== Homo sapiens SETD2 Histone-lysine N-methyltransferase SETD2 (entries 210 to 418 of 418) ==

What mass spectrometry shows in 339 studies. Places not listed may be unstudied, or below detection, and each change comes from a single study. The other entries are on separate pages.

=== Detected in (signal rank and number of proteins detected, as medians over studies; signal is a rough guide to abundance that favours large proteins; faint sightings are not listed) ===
A-498 cells | no. 4900 of 7400 (1 study)
HEK293 Flp-In cells | no. 5300 of 8400 (1 study)
head and neck squamous cell carcinoma tumor | no. 5500 of 9200 (1 study)
NCI-H2030 cells | no. 5100 of 7900 (1 study)
gastric cancer cell lines | no. 5000 of 7500 (1 study)
SW1463 cells | no. 5400 of 8600 (1 study)
osteoblasts | no. 4900 of 7100 (1 study)
THP-1 macrophages | no. 4900 of 7100 (1 study)
lung | no. 5800 of 9800 (2 studies, 5300 to 6400)
medulloblastoma | no. 5000 of 7200 (1 study)
THP-1 macrophages (Homo sapiens with Vaccinia virus) | no. 5000 of 7200 (1 study)
DLD-1 cells | no. 5700 of 9300 (2 studies, 5500 to 6000)
SU.86.86 cells | no. 5300 of 7900 (1 study)
MD55A3 cells | no. 5300 of 7700 (1 study)
NCI-H660 cells | no. 5900 of 9500 (1 study)
SK-MEL-2 cells | no. 5500 of 8000 (1 study)
COR-L24 cells | no. 5800 of 8500 (1 study)

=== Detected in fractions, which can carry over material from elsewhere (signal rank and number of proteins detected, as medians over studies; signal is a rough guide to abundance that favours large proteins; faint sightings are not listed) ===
Huh7 cells, nucleus | no. 300 of 4200 (1 study)
RPE1 cells, chromatin | no. 450 of 4600 (1 study)
HEK293T cells, microsomes | no. 980 of 6400 (1 study)
HEK293T cells, REEP5-positive ER membrane vesicles | no. 850 of 3700 (1 study)
fibroblasts, nucleus (Homo sapiens with Murine respirovirus) | no. 1200 of 6600 (1 study)
fibroblasts, nucleus | no. 1200 of 6600 (1 study)
HEK293 cells, chromatin | no. 1100 of 4500 (1 study)

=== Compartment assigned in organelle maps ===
nucleus | U2OS cells, NCI-H1568 cells, NCI-H1975 cells, NCI-H2009 cells, Flp-In 293 cells, HEK293 cells, CFBE41o- cells
nucleus, including speckles | HCC827 cells, MCF7 cells, NCI-H322 cells, U251 cells

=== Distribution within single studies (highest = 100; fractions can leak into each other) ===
endometrium cancer cell lines 100, bone cancer cell lines 75, prostate cancer cell lines 73, esophagus cancer cell lines 73, down to kidney cancer cell lines 37
induced pluripotent stem cells 100, HUVEC 31, iPSC-derived endothelial cells 26
Jurkat cells 100, HEK293T cells 86, CAL-33 cells 40, SK-N-AS cells 35

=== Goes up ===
Httex1 72Q vs Httex1 16Q — urea-soluble insoluble fraction of human HEK293 cells transfected with huntingtin exon 1 constructs — 4.4x (n=3)
PHLDA1 silencing vs control shRNA — human IMR-32 neuroblastoma cells stably transduced with shRNA lentivirus — 1.6x (n=5)
iPSC 201B7 vs parental dermal fibroblasts — human induced pluripotent stem cells 201B7 vs human dermal fibroblasts HDF1388 in culture — 3.3x (n=3)
hydroxychloroquine vs water control — human MIA PaCa-2 pancreatic cancer cells — quantified only in HCQ (n=3)
day 59 duct-like organoids vs day 13 pancreatic progenitors — pancreatic cells differentiated in vitro from human embryonic stem cell line HUES8 — 1.3x (n=3)
differentiated vs undifferentiated, wild type — human SH-SY5Y neuroblastoma cells — 1.9x (n=3)

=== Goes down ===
bleomycin (60 ug/mL, 72 h) vs DMSO control — human A549 lung adenocarcinoma cells — 1.5x (n=5)
adrenocortical tumour vs normal adrenal tissue — adrenal gland tissue from children — 1.5x (n=32)
osteogenic induction for 14 days vs growth medium (day 0), mock control cells — human ASC/TERT1 adipose-derived mesenchymal stem cells carrying an empty vector — 1.7x (n=3)
cortical organoids (IDMA medium) vs undifferentiated iPSCs — 10-week cortical organoids differentiated from human induced pluripotent stem cells vs human induced pluripotent stem cells (UCLiOO017-A-1 line) — 31x (n=3)
Toxoplasma gondii infection vs uninfected — cultured human cells — quantified only in uninfected (n=6)
5 µM FRB56 vs untreated — patient-derived GNS166 glioma stem cells cultured as adherent neural stem cell cultures — 1.6x (n=4)
hypoxia (1% O2, 1 week) vs normoxia (21% O2) — human HEK293 wild-type cells — 1.6x (n=3)
PHD2 and GSTP1 double knockout vs control — human HT29 colorectal cancer cells — 1.7x (n=3)
dengue virus 2 infection vs mock, in empty-vector control cells — human Huh7.5 hepatoma cells transduced with lentivirus — 2.9x (n=5)
Inflachromene (5 days) vs untreated — proliferative early-passage human IMR90 lung fibroblasts — 1.8x (n=3)
induced hepatocytes vs iPSCs, both control — induced hepatocytes differentiated from human iPSCs in culture vs human induced pluripotent stem cells — 2.1x (n=5)
day 8 vs day 0 of neuronal differentiation — H9 human embryonic stem cells differentiating into induced neurons by NGN2 induction — 1.5x (n=2)
day 10 vs day 0 of neuronal differentiation — H9 human embryonic stem cells differentiating into induced neurons by NGN2 induction — 1.4x (n=2)
day 12 vs day 0 of neuronal differentiation — H9 human embryonic stem cells differentiating into induced neurons by NGN2 induction — 1.3x (n=2)
day 7 of neuronal induction vs undifferentiated iPSCs — human iPSC-derived cells carrying doxycycline-inducible NGN2, cultured feeder-free — 2.3x (n=3)
day 14 of neuronal induction vs undifferentiated iPSCs — human iPSC-derived cells carrying doxycycline-inducible NGN2, cultured feeder-free — 2.6x (n=3)
day 60 vs day 5 of maturation, cTnC D65A mutant — human iPSC-derived cardiomyocytes — quantified only in D65A day 5 (n=3)
iPSC-derived endothelial cells (day 21) vs undifferentiated iPSCs — human iPSC-derived endothelial cells vs human induced pluripotent stem cells — 3.6x (n=3)
day 4 of differentiation vs day 0 iPSCs — human Ff-I01 iPSCs differentiated into hepatocyte-like cells in 2D culture — 1.4x (n=2)
heat shock (0 h recovery) vs mock shock — NP-40-soluble proteins of human K562 cells — 1.8x (n=3)
heat shock (1 h recovery) vs mock shock — NP-40-soluble proteins of human K562 cells — 1.6x (n=3)
heat shock (2 h recovery) vs mock shock — NP-40-soluble proteins of human K562 cells — 1.3x (n=3)
MALAT1 knockdown vs negative control — human LM3 hepatocellular carcinoma cells — 1.6x (n=3)
compound T (48 h) vs DMSO — human LNCaP cells — 1.6x (n=3)
palbociclib (7 days) vs DMSO, in serum-containing medium — human MDA-MB-231 breast cancer cells — 1.7x (n=2)
palbociclib (7 days) vs DMSO, serum-free medium for the last 24 h — human MDA-MB-231 breast cancer cells — 1.6x (n=3)
doxycycline-induced CTTN knockdown vs uninduced — Mel-167 circulating melanoma tumor cell line with doxycycline-inducible CTTN shRNA — 1.6x (n=3)
100 nM crenolanib vs DMSO control — human MOLM-14 acute myeloid leukemia cells — 1.4x (n=3)
crenolanib plus HPI-1 combination vs DMSO control — human MOLM-14 acute myeloid leukemia cells — 1.4x (n=3)
doxycycline-induced CDS2 knockout vs DMSO vehicle — human OMM2.5 uveal melanoma cells expressing Cas9 with a doxycycline-inducible CDS2 sgRNA — 1.3x (n=3)
wheldone (1 µM, 24 h) vs DMSO — human OV231 ovarian cancer cells — 1.6x (n=3)
compound T (48 h) vs DMSO — human PC3 cells — 1.5x (n=3)
differentiation for 10 days vs undifferentiated, wild type — human SH-SY5Y neuroblastoma cells — 1.7x (n=3)
DON vs untreated — human U1 promonocytic cells latently infected with HIV-1 — 1.4x (n=3)
DON plus prostratin vs untreated — human U1 promonocytic cells latently infected with HIV-1 — 1.5x (n=3)
DON vs untreated — human U937 promonocytic cells — 1.4x (n=3)
DON plus prostratin vs untreated — human U937 promonocytic cells — 1.6x (n=3)
100 mM ethanol for 48 h vs untreated — human VL-17A cells (HepG2 derivative overexpressing alcohol dehydrogenase and CYP2E1) — 1.7x (n=5)
aging vs control — human WI-38 fibroblast cells — 2.4x

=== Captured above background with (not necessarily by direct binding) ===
HA-SARS-CoV-2 NSP9 pull-down vs control pull-down — anti-HA pull-downs from human A549 cells expressing HA-tagged viral proteins — quantified only in SARS2 NSP9 (n=4)
BRD9-TurboID vs mCherry-TurboID control — streptavidin pull-downs of biotinylated proteins from human A549 cells expressing BRD9-TurboID vs streptavidin pull-downs of biotinylated proteins from human A549 cells expressing mCherry-TurboID — quantified only in BRD9 untreated (n=3)
BirA*-TLK2 pull-down vs BirA* alone — streptavidin pull-downs of biotinylated proteins from human AD-293 cells transiently expressing BirA* fusions, grown with biotin — 3.8x (n=9)
XIST RNA FISH+ labeling vs control — streptavidin pull-downs of biotinylated proteins from fixed human cultured cells — 5.3x (n=3)
BirA*-GR pull-down vs BirA* alone, both with dexamethasone — BioID streptavidin pull-downs of BirA*-GR from human Flp-In T-REx 293 cells vs streptavidin pull-downs of BirA* control from human Flp-In T-REx 293 cells — 110x (n=2)
BirA*-ALKBH5 pull-down vs BirA* alone — streptavidin BioID pull-downs from human HEK293 T-REx Flp-In cells — 2.2x (n=3)
BirA*-CAPAM pull-down vs BirA* alone — streptavidin BioID pull-downs from human HEK293 T-REx Flp-In cells — 2.2x (n=3)
BirA*-CAPAM pull-down vs NLS-BirA* — streptavidin BioID pull-downs from human HEK293 T-REx Flp-In cells — 2.2x (n=3)
BirA-ADAR1 p110 EAA mutant vs BirA-GFP, untreated — BioID proximity-labeling pull-downs from human Flp-In T-REx 293 cells — quantified only in p110 EAA untreated (n=3)
BirA-ADAR1 p110 EAA mutant vs BirA-GFP, both interferon alpha 2a treated — BioID proximity-labeling pull-downs from human Flp-In T-REx 293 cells — quantified only in p110 EAA IFN (n=3)
anti-IGF2BP3 pull-down vs control IgG, DMSO vehicle — anti-IGF2BP3 or control IgG immunoprecipitates from human HCT116 cells — quantified only in IGF2BP3 DMSO (n=3)
anti-IGF2BP3 pull-down with RNase wash vs control IgG, DMSO vehicle — anti-IGF2BP3 or control IgG immunoprecipitates from human HCT116 cells — quantified only in IGF2BP3 DMSO RNase (n=3)
full-length RNPS1-TurboID vs NLS-TurboID control — streptavidin pull-downs of biotinylated proteins from human HEK293 Flp-In T-REx cells expressing FLAG-TurboID constructs — 7.6x (n=4)
RNPS1 C-terminal deletion-TurboID vs NLS-TurboID control — streptavidin pull-downs of biotinylated proteins from human HEK293 Flp-In T-REx cells expressing FLAG-TurboID constructs — 13x (n=4)
RNPS1 RRM-TurboID vs NLS-TurboID control — streptavidin pull-downs of biotinylated proteins from human HEK293 Flp-In T-REx cells expressing FLAG-TurboID constructs — 16x (n=4)
full-length RNPS1-UltraID vs NLS-UltraID control — streptavidin pull-downs of biotinylated proteins from human HEK293 Flp-In T-REx cells expressing Myc-UltraID constructs — 7.9x (n=4)
EPOP L40A pull-down vs GFP alone — anti-FLAG pull-downs from human HEK293 cells stably expressing FLAG-HA-EPOP vs anti-FLAG pull-downs from human HEK293 cells stably expressing FLAG-HA-GFP — 3.5x (n=4)
FLAG-SCRIB pull-down vs control pull-down — anti-FLAG pull-downs from human HEK293T cells — 150x (n=9)
GFP-TRIB3 pull-down vs GFP alone — anti-GFP pull-downs from human HEK293T cells transiently expressing GFP-fusion proteins — 18x (n=3)
GFP-TRIB3 N-terminal deletion pull-down vs GFP alone — anti-GFP pull-downs from human HEK293T cells transiently expressing GFP-fusion proteins — 8x (n=3)
GFP-TRIB3 C-terminal deletion pull-down vs GFP alone — anti-GFP pull-downs from human HEK293T cells transiently expressing GFP-fusion proteins — 21x (n=3)
ZNF746 miniTurbo pull-down (DMSO) vs NLS-miniTurbo control — streptavidin pull-downs of biotinylated proteins from human HEK293T cells expressing miniTurbo fusions — quantified only in ZNF746 DMSO (n=3)
APEX2-lamin A fusion vs free APEX2 — streptavidin pull-downs of biotinylated proteins from live human HEK293T cells expressing APEX2 constructs — 2x (n=4)
MBD3-3xFLAG pull-down vs untagged control pull-down — anti-FLAG pull-downs from nuclear extract of human induced pluripotent stem cells — quantified only in MBD3-FLAG (n=3)
SRSF7-GFP pull-down vs GFP alone, both with DMSO-free untreated cells — anti-GFP pull-downs from human MDA-MB-231 cells expressing SRSF7-GFP vs anti-GFP pull-downs from human MDA-MB-231 cells expressing GFP — 36x (n=4)
IRF9-TurboID vs TurboID-GFP, both with IFN-α2 for 20 min — streptavidin pull-downs of biotinylated proteins from human MRC-5/hTERT lung fibroblasts expressing TurboID fusions — quantified only in IRF9 20 min (n=3)
IRF9-TurboID vs TurboID-GFP, both with IFN-α2 for 120 min — streptavidin pull-downs of biotinylated proteins from human MRC-5/hTERT lung fibroblasts expressing TurboID fusions — quantified only in IRF9 120 min (n=3)
HA-AURORA A pull-down vs empty vector control — anti-HA immunoprecipitates from thymidine-synchronized S-phase human MV4-11 cells — quantified only in AURKA bait (n=2)
V5-CT45 pull-down vs V5 alone — anti-V5 pull-downs from human OVCAR5 ovarian cancer cells — 2.4x (n=3)
NS5 BioID vs negative control — BioID proximity-labelled proteins from human T-REx HEK293 cells — 6.9x (n=4)
HA-RPB3 pull-down vs untagged control pull-down — anti-HA pull-downs of the chromatin fraction from human U2OS SPT6-AID cells — quantified only in HA-RPB3 control (n=3)

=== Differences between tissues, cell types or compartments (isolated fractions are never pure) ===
nucleus vs cytosol, resting cells — Homo sapiens CD4+ T cells — 6.6x higher (n=3)
fibroblasts vs iPSCs — Homo sapiens — 1.5x lower (n=3)
nuclear vs cytoplasmic fraction, mock-infected — Homo sapiens foreskin fibroblasts — 4.5x higher (n=3)
nuclear fraction vs cytoplasmic fraction — Homo sapiens HEK293F cells — quantified only in nucleus input (n=4)
HUVECs vs iPSCs — Homo sapiens — 3.2x lower (n=3)
nucleus vs whole cell input — human neural stem cells — 1.8x higher (n=4)
nucleus vs cytosol — human neural stem cells — 1.9x higher (n=4)

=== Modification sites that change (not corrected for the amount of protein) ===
K1703 acetylation (Q9BYW2): MS-275 (3 µM, 6 h) vs untreated — human HAP1 cells — 1.6x higher (n=3)
K1703 acetylation (Q9BYW2): MS-275 (3 µM, 24 h) vs untreated — human HAP1 cells — 2.5x higher (n=3)
K303 acetylation (Q9BYW2): KANSL2 knockout vs wild type — human JJN3 multiple myeloma cells — 1.7x lower (n=4)
K376 acetylation (Q9BYW2): MS-275 (3 µM, 24 h) vs untreated — human HAP1 cells — 1.7x lower (n=3)
K561 acetylation (Q9BYW2): HDAC3 knockout with catalytically inactive HDAC3 vs wild type — human HAP1 cells — 1.5x higher (n=3)
K730 acetylation (Q9BYW2): HDAC3 knockout with catalytically inactive HDAC3 vs wild type — human HAP1 cells — 1.7x higher (n=3)
K846 acetylation (Q9BYW2): HDAC3 knockout with catalytically inactive HDAC3 vs wild type — human HAP1 cells — 1.7x higher (n=3)
S1068 phosphorylation (Q9BYW2): 30 min anti-IgM stimulation vs unstimulated, both with DMSO solvent — human BL-2 Burkitt lymphoma cells — 3.7x higher (n=2)
S1068 phosphorylation (Q9BYW2): 10% serum (10 min) vs untreated — human DLD-1 cells — 12x higher (n=4)
S1068 phosphorylation (Q9BYW2): 10% serum (10 min) vs untreated — human HaCaT cells — 11x higher (n=4)
S1084 phosphorylation (Q9BYW2): 10% serum (10 min) vs untreated — human cardiac myocytes (HCM) in culture — 15x lower (n=4)
S1098 phosphorylation (Q9BYW2): LB-100 (4 µM, 12 h) vs untreated — human SW-480 colorectal adenocarcinoma cells — 2.8x lower (n=4)
S1207 phosphorylation (Q9BYW2): vvDD-IL2 vaccinia virus infection vs mock — human PANC-1 pancreatic carcinoma cells — 1.3x higher (n=4)
S1228 phosphorylation (Q9BYW2): DYRK1A(WT)-SFB overexpression vs parental — human RPE-1 retinal pigment epithelial cells — 2.6x higher (n=4)
S1228 phosphorylation (Q9BYW2): kinase-dead DYRK1A(K188R)-SFB vs wild-type DYRK1A-SFB overexpression — human RPE-1 retinal pigment epithelial cells — 2.4x lower (n=4)
S130 phosphorylation (Q9BYW2): DYRK1B-SFB overexpression (doxycycline, 36 h) vs DYRK1B control line — human RPE1 epithelial cells — 3.1x lower (n=2)
S131 phosphorylation (Q9BYW2): cisplatin for 24 h vs untreated, V5-CT45 cells — human OVCAR5 ovarian cancer cells — 2.1x lower (n=4)
S131 phosphorylation (Q9BYW2): DYRK1B-SFB overexpression (doxycycline, 36 h) vs DYRK1B control line — human RPE1 epithelial cells — 4.2x lower (n=2)
S131 phosphorylation (Q9BYW2): DYRK1A(WT)-SFB overexpression vs parental — human RPE-1 retinal pigment epithelial cells — 2x lower (n=4)
S131 phosphorylation (Q9BYW2): kinase-dead DYRK1A(K188R)-SFB vs wild-type DYRK1A-SFB overexpression — human RPE-1 retinal pigment epithelial cells — 2.4x higher (n=4)
S1413 and/or S1415 and/or S1417 phosphorylation (Q9BYW2): LB-100 (4 µM, 12 h) vs untreated — human SW-480 colorectal adenocarcinoma cells — 1.5x lower (n=4)
S1885 phosphorylation (Q9BYW2): 10% serum (10 min) vs untreated — human DLD-1 cells — 49x lower (n=4)
S1888 phosphorylation (Q9BYW2): vvDD-IL2 vaccinia virus infection vs mock — human PANC-1 pancreatic carcinoma cells — 1.4x higher (n=4)
S1988 and/or S1992 phosphorylation (Q9BYW2): SARS-CoV-2 infection (24 h) vs mock — human A549-ACE2 cells — 2x lower (n=3)
S1995 phosphorylation (Q9BYW2): SARS-CoV-2 infection (24 h) vs mock — human A549-ACE2 cells — 1.9x lower (n=3)
S2080 and/or S2082 phosphorylation (Q9BYW2): cisplatin for 24 h vs untreated, V5 control cells — human OVCAR5 ovarian cancer cells — 2.2x higher (n=4)
S2080 and/or S2082 phosphorylation (Q9BYW2): cisplatin for 24 h vs untreated, V5-CT45 cells — human OVCAR5 ovarian cancer cells — 2.9x higher (n=4)
S2080 and/or S2082 phosphorylation (Q9BYW2): USP7 inhibitor (2 h) vs untreated — human retinal pigment epithelial cells — 1.3x lower (n=3)
S2080 and/or S2082 phosphorylation (Q9BYW2): okadaic acid vs untreated — human retinal pigment epithelial cells — 1.4x lower (n=3)
S301 phosphorylation (Q9BYW2): vvDD-IL2 vaccinia virus infection vs mock — human PANC-1 pancreatic carcinoma cells — 2.4x lower (n=4)
S321 and/or S323 phosphorylation (Q9BYW2): cisplatin for 24 h vs untreated, V5 control cells — human OVCAR5 ovarian cancer cells — 2x higher (n=4)
S321 and/or S323 phosphorylation (Q9BYW2): cisplatin for 24 h vs untreated, V5-CT45 cells — human OVCAR5 ovarian cancer cells — 3x higher (n=4)
S321 and/or S323 phosphorylation (Q9BYW2): USP7 inhibitor (2 h) vs untreated — human retinal pigment epithelial cells — 1.3x lower (n=3)
S321 and/or S323 phosphorylation (Q9BYW2): okadaic acid vs untreated — human retinal pigment epithelial cells — 1.4x lower (n=3)
S323 phosphorylation (Q9BYW2): activation for 6 h vs unstimulated — human Jurkat T cells — 1.7x higher (n=3)
S438 phosphorylation (Q9BYW2): MRTX1257 (72 h) vs DMSO — human SW837 colorectal cancer cells — 1.3x lower (n=4)
S458 and/or S459 and/or S461 phosphorylation (Q9BYW2): okadaic acid vs untreated — human retinal pigment epithelial cells — 1.4x lower (n=3)
S532 phosphorylation (Q9BYW2): 10% serum (10 min) vs untreated — human cardiac myocytes (HCM) in culture — 8.4x lower (n=4)
S532 phosphorylation (Q9BYW2): 10% serum (10 min) vs untreated — human DLD-1 cells — 1.7x lower (n=4)
S532 phosphorylation (Q9BYW2): 10% serum (10 min) vs untreated — human ML-1 cells — 2.4x lower (n=4)
S532 phosphorylation (Q9BYW2): LB-100 (4 µM, 12 h) vs untreated — human SW-480 colorectal adenocarcinoma cells — 1.7x lower (n=4)
S614 phosphorylation (Q9BYW2): activation for 15 min vs unstimulated — human Jurkat T cells — 2.7x lower (n=3)
S614 phosphorylation (Q9BYW2): USP7 inhibitor (2 h) vs untreated — human retinal pigment epithelial cells — 1.3x lower (n=3)
S614 phosphorylation (Q9BYW2): USP7 inhibitor (4 h) vs untreated — human retinal pigment epithelial cells — 1.4x lower (n=2)
S614 phosphorylation (Q9BYW2): okadaic acid vs untreated — human retinal pigment epithelial cells — 1.4x lower (n=3)
S614 phosphorylation (Q9BYW2): DYRK1B-SFB overexpression (doxycycline, 36 h) vs DYRK1B control line — human RPE1 epithelial cells — 1.4x lower (n=2)
S624 phosphorylation (Q9BYW2): CT45 siRNA vs control siRNA, carboplatin — human 59M ovarian cancer cells — 2x lower (n=4)
S624 phosphorylation (Q9BYW2): cisplatin for 24 h vs untreated, V5-CT45 cells — human OVCAR5 ovarian cancer cells — 2.2x lower (n=4)
S624 phosphorylation (Q9BYW2): USP7 inhibitor (4 h) vs untreated — human retinal pigment epithelial cells — 1.4x lower (n=2)
S624 phosphorylation (Q9BYW2): LB-100 (4 µM, 12 h) vs untreated — human SW-480 colorectal adenocarcinoma cells — 1.6x lower (n=4)
S624 phosphorylation (Q9BYW2): trametinib (1 µM, 2 h) vs DMSO — human WM239a melanoma cells stably expressing BRAF V600E — 29x lower (n=4)
S654 phosphorylation (Q9BYW2): 30 min anti-IgM stimulation vs unstimulated, both with DMSO solvent — human BL-2 Burkitt lymphoma cells — 3.2x lower (n=2)
S676 phosphorylation (Q9BYW2): 10% serum (10 min) vs untreated — human cardiac myocytes (HCM) in culture — 2.3x lower (n=4)
S708 phosphorylation (Q9BYW2): 30 min anti-IgM stimulation vs unstimulated, both with DMSO solvent — human BL-2 Burkitt lymphoma cells — 1.5x higher (n=2)
S708 phosphorylation (Q9BYW2): 10% serum (10 min) vs untreated — human cardiac myocytes (HCM) in culture — 2.2x higher (n=4)
S744 phosphorylation (Q9BYW2): 10% serum (10 min) vs untreated — human cardiac myocytes (HCM) in culture — 6.6x lower (n=4)
S744 phosphorylation (Q9BYW2): 10% serum (10 min) vs untreated — human DLD-1 cells — 1.7x lower (n=4)
S744 phosphorylation (Q9BYW2): FGF4 (1 h) vs untreated — human MCF-7 breast cancer cells — 1.6x higher (n=3)
S744 phosphorylation (Q9BYW2): cisplatin for 24 h vs untreated, V5 control cells — human OVCAR5 ovarian cancer cells — 2.6x higher (n=4)
S744 phosphorylation (Q9BYW2): 2 µM rosiglitazone vs solvent control — differentiated human SGBS adipocytes at day 12 — 3.5x lower (n=4)
S744 phosphorylation (Q9BYW2): differentiated adipocytes (solvent) vs preadipocytes — differentiated human SGBS adipocytes at day 12 vs human SGBS preadipocytes — 2.7x higher (n=4)
S744 phosphorylation (Q9BYW2): 4 days vs 0 min of differentiation — human pluripotent stem cells differentiating into cerebral organoids — 1.4x higher (n=4)
S754 phosphorylation (Q9BYW2): 30 min anti-IgM stimulation vs unstimulated, both with DMSO solvent — human BL-2 Burkitt lymphoma cells — 2.2x higher (n=2)
S754 phosphorylation (Q9BYW2): 10% serum (10 min) vs untreated — human BT-474 cells — 1.9x higher (n=4)
S754 phosphorylation (Q9BYW2): 10% serum (10 min) vs untreated — human cardiac myocytes (HCM) in culture — 2.1x higher (n=4)
S754 phosphorylation (Q9BYW2): 10% serum (10 min) vs untreated — human DLD-1 cells — 2.1x higher (n=4)
S754 phosphorylation (Q9BYW2): MRTX1257 (24 h) vs DMSO — human NCI-H358 lung cancer cells — 1.5x lower (n=4)
S754 phosphorylation (Q9BYW2): Salmonella infection (30 min) vs uninfected — human HCT116 cells — 2x higher (n=3)
S754 phosphorylation (Q9BYW2): Salmonella infection (2 h) vs uninfected — human HCT116 cells — 1.7x higher (n=3)
S754 phosphorylation (Q9BYW2): activation for 15 min vs unstimulated — human Jurkat T cells — 3.9x higher (n=3)
S754 phosphorylation (Q9BYW2): activation for 18 h vs unstimulated — human Jurkat T cells — 3x higher (n=3)
S754 phosphorylation (Q9BYW2): FGF4 (1 h) vs untreated — human MCF-7 breast cancer cells — 2.7x higher (n=3)
S754 phosphorylation (Q9BYW2): MRTX1257 (24 h) vs DMSO — human MIA PaCa-2 pancreatic cancer cells — 1.4x lower (n=4)
S754 phosphorylation (Q9BYW2): cisplatin for 24 h vs untreated, V5 control cells — human OVCAR5 ovarian cancer cells — 1.9x higher (n=4)
S754 phosphorylation (Q9BYW2): cisplatin for 24 h vs untreated, V5-CT45 cells — human OVCAR5 ovarian cancer cells — 4.3x higher (n=4)
S754 phosphorylation (Q9BYW2): vvDD-IL2 vaccinia virus infection vs mock — human PANC-1 pancreatic carcinoma cells — 1.3x higher (n=4)
T1853 phosphorylation (Q9BYW2): 30 min anti-IgM stimulation vs unstimulated, both with DMSO solvent — human BL-2 Burkitt lymphoma cells — 1.3x lower (n=2)
T1853 phosphorylation (Q9BYW2): USP7 inhibitor (4 h) vs untreated — human retinal pigment epithelial cells — 1.5x lower (n=2)
T1853 phosphorylation (Q9BYW2): okadaic acid vs untreated — human retinal pigment epithelial cells — 1.4x lower (n=3)
T1853 phosphorylation (Q9BYW2): DYRK1A(WT)-SFB overexpression vs parental — human RPE-1 retinal pigment epithelial cells — 1.4x higher (n=4)
T1853 phosphorylation (Q9BYW2): kinase-dead DYRK1A(K188R)-SFB vs wild-type DYRK1A-SFB overexpression — human RPE-1 retinal pigment epithelial cells — 1.4x lower (n=4)
T1870 phosphorylation (Q9BYW2): copanlisib (24 h) vs vehicle control (24 h) — human pancreatic ductal adenocarcinoma cells — 2.1x lower (n=3)
T1870 phosphorylation (Q9BYW2): copanlisib plus subasumstat (24 h) vs vehicle control (24 h) — human pancreatic ductal adenocarcinoma cells — 2.3x lower (n=3)
T1872 phosphorylation (Q9BYW2): 30 min anti-IgM stimulation vs unstimulated, both with DMSO solvent — human BL-2 Burkitt lymphoma cells — 2x lower (n=2)
T1872 phosphorylation (Q9BYW2): MRTX1257 (24 h) vs DMSO — human NCI-H358 lung cancer cells — 1.9x lower (n=4)
T1872 phosphorylation (Q9BYW2): MRTX1257 (24 h) vs DMSO — human MIA PaCa-2 pancreatic cancer cells — 2.1x lower (n=4)
T1872 phosphorylation (Q9BYW2): vvDD-IL2 vaccinia virus infection vs mock — human PANC-1 pancreatic carcinoma cells — 1.3x lower (n=4)
T1872 phosphorylation (Q9BYW2): copanlisib (24 h) vs vehicle control (24 h) — human pancreatic ductal adenocarcinoma cells — 2x lower (n=3)
T1872 phosphorylation (Q9BYW2): copanlisib plus subasumstat (24 h) vs vehicle control (24 h) — human pancreatic ductal adenocarcinoma cells — 1.8x lower (n=3)
T1872 phosphorylation (Q9BYW2): DYRK1B-SFB overexpression (doxycycline, 36 h) vs DYRK1B control line — human RPE1 epithelial cells — 7.7x lower (n=2)
T1872 phosphorylation (Q9BYW2): DYRK1A(WT)-SFB overexpression vs parental — human RPE-1 retinal pigment epithelial cells — 3.2x lower (n=4)
T1872 phosphorylation (Q9BYW2): kinase-dead DYRK1A(K188R)-SFB vs wild-type DYRK1A-SFB overexpression — human RPE-1 retinal pigment epithelial cells — 3x higher (n=4)
T1872 phosphorylation (Q9BYW2): 8 days vs 0 min of differentiation — human pluripotent stem cells differentiating into cerebral organoids — 1.4x lower (n=4)
T2101 phosphorylation (Q9BYW2): MRTX1257 (24 h) vs DMSO — human NCI-H358 lung cancer cells — 2.1x lower (n=4)
T2101 phosphorylation (Q9BYW2): MRTX1257 (24 h) vs DMSO — human MIA PaCa-2 pancreatic cancer cells — 2x lower (n=4)
T2101 phosphorylation (Q9BYW2): vvDD-IL2 vaccinia virus infection vs mock — human PANC-1 pancreatic carcinoma cells — 1.9x lower (n=4)
T2101 phosphorylation (Q9BYW2): 8 days vs 0 min of differentiation — human pluripotent stem cells differentiating into cerebral organoids — 1.4x lower (n=4)